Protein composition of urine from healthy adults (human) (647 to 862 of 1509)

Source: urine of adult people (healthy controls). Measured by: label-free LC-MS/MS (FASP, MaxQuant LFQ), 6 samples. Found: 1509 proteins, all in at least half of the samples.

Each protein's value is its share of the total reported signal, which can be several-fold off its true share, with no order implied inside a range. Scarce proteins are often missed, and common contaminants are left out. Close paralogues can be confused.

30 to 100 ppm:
ABI3BP, Target of Nesh-SH3
ACY3, N-acyl-aromatic-L-amino acid amidohydrolase (carboxylate-forming)
ADAMTSL4, ADAMTS-like protein 4
ADGRG1, Adhesion G-protein coupled receptor G1
AHCY, Adenosylhomocysteinase
AKR1B1, Aldo-keto reductase family 1 member B1
AOC1, Diamine oxidase [copper-containing]
APEH, Acylamino-acid-releasing enzyme
APLP2, Amyloid beta precursor like protein 2
APOF, Apolipoprotein F
AQP2, Aquaporin-2
ART3, Ecto-ADP-ribosyltransferase 3
ATOX1, Copper transport protein ATOX1
ATP6AP2, Renin receptor
B4GALT1, Beta-1,4-galactosyltransferase 1
BMPR2, Bone morphogenetic protein receptor type-2
BSG, Basigin
C9, Complement component C9
CAB39, Calcium-binding protein 39
CACNA2D1, Voltage-dependent calcium channel subunit alpha-2/delta-1
CANT1, Soluble calcium-activated nucleotidase 1
CD160, CD160 antigen
CD163, Scavenger receptor cysteine-rich type 1 protein M130
CD209, CD209 antigen
CD300E, CMRF35-like molecule 2
CD63, CD63 antigen
CD74, HLA class II histocompatibility antigen gamma chain
CDH15, Cadherin-15
CDH17, Cadherin-17
CDH3, Cadherin-3
CEACAM1, Cell adhesion molecule CEACAM1
CFH, Complement factor H
CFL1, Cofilin-1
CHMP4B, Charged multivesicular body protein 4b
CHODL, Chondrolectin
CLIC1, Chloride intracellular channel protein 1
CLSTN1, Calsyntenin-1
CNDP1, Beta-Ala-His dipeptidase
COL28A1, Collagen alpha-1(XXVIII) chain
CRB2, Protein crumbs homolog 2
CRYAB, Alpha-crystallin B chain
CRYL1, Lambda-crystallin homolog
CXCL12, Stromal cell-derived factor 1
CYSTM1, Cysteine-rich and transmembrane domain-containing protein 1
DCXR, L-xylulose reductase
DDAH1, N(G),N(G)-dimethylarginine dimethylaminohydrolase 1
DDR2, Discoidin domain-containing receptor 2
DDT/DDTL, D-dopachrome decarboxylase
DMKN, Dermokine
EHD1, EH domain-containing protein 1
EMCN, Endomucin
EMILIN1, EMILIN-1
EPHA7, Ephrin type-A receptor 7
F11R, Junctional adhesion molecule A
FAH, Fumarylacetoacetase
FAM151A, Protein FAM151A
FAM174A, Membrane protein FAM174A
FGFR2, Fibroblast growth factor receptor 2
FGG, Fibrinogen gamma chain
FLRT2, Leucine-rich repeat transmembrane protein FLRT2
FMOD, Fibromodulin
FRRS1, Ferric-chelate reductase 1
FRZB, Secreted frizzled-related protein 3
FUCA2, Plasma alpha-L-fucosidase
FZD2/FZD7, Frizzled-2
FZD4, Frizzled-4
GALM, Galactose mutarotase
GAS6, Growth arrest-specific protein 6
GDI2, Rab GDP dissociation inhibitor beta
GGACT, Gamma-glutamylaminecyclotransferase
GGCT, Gamma-glutamylcyclotransferase
GLO1, Lactoylglutathione lyase
GP1BA, Platelet glycoprotein Ib alpha chain
GPNMB, Transmembrane glycoprotein NMB
GSR, Glutathione reductase, mitochondrial
H1-2, Histone H1.2
HEBP2, Heme-binding protein 2
HPD, 4-hydroxyphenylpyruvate dioxygenase
IDH1, Isocitrate dehydrogenase [NADP] cytoplasmic
IGFBP4, Insulin-like growth factor-binding protein 4
IGHG1
IGHV3-33, Immunoglobulin heavy variable 3-33
IGHV3-49
IGKV1-39, Immunoglobulin kappa variable 1-39
IGKV1D-33, Immunoglobulin kappa variable 1D-33
IGKV3-15, Immunoglobulin kappa variable 3-15
IGKV3-7, Probable non-functional immunoglobulin kappa variable 3-7
IGLL1, Immunoglobulin lambda-like polypeptide 1
IGLL5/IGLC1, Immunoglobulin lambda-like polypeptide 5
IGLV1-51, Immunoglobulin lambda variable 1-51
IGLV2-11, Immunoglobulin lambda variable 2-11
IL1RAP, Interleukin-1 receptor accessory protein
IL1RN, Interleukin-1 receptor antagonist protein
ITM2B, Integral membrane protein 2B
KLK13, Kallikrein-13
LDLR, Low-density lipoprotein receptor
LGALS9, Galectin-9
LOX, Protein-lysine 6-oxidase
LRP10, Low-density lipoprotein receptor-related protein 10
LRRN4, Leucine-rich repeat neuronal protein 4
LSAMP, Limbic system-associated membrane protein
LTBR, Tumor necrosis factor receptor superfamily member 3
MIA3, Transport and Golgi organization protein 1 homolog
MKI67, Proliferation marker protein Ki-67
MRC2, C-type mannose receptor 2
MUC20, Mucin-20
MUC5B, Mucin-5B
MYLK, Myosin light chain kinase, smooth muscle
NCR3LG1, Natural cytotoxicity triggering receptor 3 ligand 1
NENF, Neudesin
NHERF1, Na(+)/H(+) exchange regulatory cofactor NHE-RF1
NPTXR, Neuronal pentraxin receptor
NRP1, Neuropilin-1
NRXN3, Neurexin-3
OGFOD3, 2-oxoglutarate and iron-dependent oxygenase domain-containing protein 3
P4HB, Protein disulfide-isomerase
PARK7, Parkinson disease protein 7
PDXK, Pyridoxal kinase
PDZK1/PDZK1P1, Na(+)/H(+) exchange regulatory cofactor NHE-RF3
PEBP4, Phosphatidylethanolamine-binding protein 4
PENK, Proenkephalin-A
PGAM1, Phosphoglycerate mutase 1
PLXNB2, Plexin-B2
PLXND1, Plexin-D1
PPIC, Peptidyl-prolyl cis-trans isomerase C
PPL, Periplakin
PPT1, Palmitoyl-protein thioesterase 1
PRG4, Proteoglycan 4
PRH1, Salivary acidic proline-rich phosphoprotein 1/2
PTGR1, Prostaglandin reductase 1
PTK7, Inactive tyrosine-protein kinase 7
QDPR, Dihydropteridine reductase
RAB6A, Ras-related protein Rab-6A
RAC1/RAC3, Ras-related C3 botulinum toxin substrate 1
RDX, Radixin
RNF149, E3 ubiquitin-protein ligase RNF149
S100A16, Protein S100-A16
SCNN1G, Epithelial sodium channel subunit gamma
SELL, L-selectin
SEMG2, Semenogelin-2
SERPINB6, Serpin B6
SEZ6L2, Seizure 6-like protein 2
SHISA6, Protein shisa-6
SIGLEC1, Sialoadhesin
SLC38A10, Solute carrier family 38 member 10
SORD, Sorbitol dehydrogenase
SPPL2A, Signal peptide peptidase-like 2A
SRL, Sarcalumenin
SUSD5, Sushi domain-containing protein 5
TGFBR2, TGF-beta receptor type-2
TGOLN2, Trans-Golgi network integral membrane protein 2
THBS4, Thrombospondin-4
TIMP2, Metalloproteinase inhibitor 2
TINAGL1, Tubulointerstitial nephritis antigen-like
TKFC, Triokinase/FMN cyclase
TNFRSF12A, Tumor necrosis factor receptor superfamily member 12A
TNFRSF1B, Tumor necrosis factor receptor superfamily member 1B
TUBB4B/TUBB4A/TUBB3, Tubulin beta-4B chain
VCAN, Versican core protein
VCL, Vinculin
VILL, Villin-like protein
VPS4A, Vacuolar protein sorting-associated protein 4A
VTCN1, V-set domain-containing T-cell activation inhibitor 1

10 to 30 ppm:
ADAMTSL2, ADAMTS-like protein 2
ADM, Pro-adrenomedullin
ANXA3, Annexin A3
ANXA5, Annexin A5
APLP1, Amyloid beta precursor like protein 1
BASP1, Brain acid soluble protein 1
CAT, Catalase
CD93, Complement component C1q receptor
CD99L2, CD99 antigen-like protein 2
CDH5, Cadherin-5
COL11A2, Collagen alpha-2(XI) chain
DNER, Delta and Notch-like epidermal growth factor-related receptor
DNPH1, 5-hydroxymethyl-dUMP N-hydrolase
ENPP4, Bis(5'-adenosyl)-triphosphatase ENPP4
FGL2, Fibroleukin
FTH1, Ferritin heavy chain
GBA1, Lysosomal acid glucosylceramidase
GLOD4, Glyoxalase domain-containing protein 4
IGFBP6, Insulin-like growth factor-binding protein 6
IGHV3OR15-7, Immunoglobulin heavy variable 3/OR15-7 (pseudogene)
IGKV2D-28, Immunoglobulin kappa variable 2D-28
LAMB2, Laminin subunit beta-2
LILRB4, Leukocyte immunoglobulin-like receptor subfamily B member 4
LRRC19, Leucine-rich repeat-containing protein 19
LRRC25, Leucine-rich repeat-containing protein 25
MMP7, Matrilysin
MMP9, Matrix metalloproteinase-9
NECTIN3, Nectin-3
NPEPPS, Puromycin-sensitive aminopeptidase
NSFL1C, NSFL1 cofactor p47
NT5C, 5'(3')-deoxyribonucleotidase, cytosolic type
PCDHA6/PCDHA8, Protocadherin alpha-6
PCDHGC5, Protocadherin gamma-C5
PPT2, Lysosomal thioesterase PPT2
PRDX5, Peroxiredoxin-5, mitochondrial
RAB11B/RAB11A, Ras-related protein Rab-11B
RAB14, Ras-related protein Rab-14
RBP5, Retinol-binding protein 5
RHOA, Transforming protein RhoA
RNF150, RING finger protein 150
S100A2, Protein S100-A2
SDC2, Syndecan-2
SEMA5A, Semaphorin-5A
SLC15A2, Solute carrier family 15 member 2
SLPI, Antileukoproteinase
SORT1, Sortilin
SRI, Sorcin
TGFBR3, Transforming growth factor beta receptor type 3
TICAM2/TMED7, TIR domain-containing adapter molecule 2
TIMP1, Metalloproteinase inhibitor 1
TINAG, Tubulointerstitial nephritis antigen
TMEM106B, Transmembrane protein 106B
TNFRSF11A, Tumor necrosis factor receptor superfamily member 11A